== AS-A arylsulfatase A in Sus scrofa ==

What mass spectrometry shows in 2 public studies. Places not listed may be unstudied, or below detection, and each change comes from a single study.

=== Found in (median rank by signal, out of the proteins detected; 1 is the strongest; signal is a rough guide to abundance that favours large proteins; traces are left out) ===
* sperm: rank 37 of 1300 (1 study)
* right atrium: rank 3100 of 5200 (1 study)
* left atrium: rank 3100 of 5200 (1 study)
* right ventricle: rank 3400 of 5000 (1 study)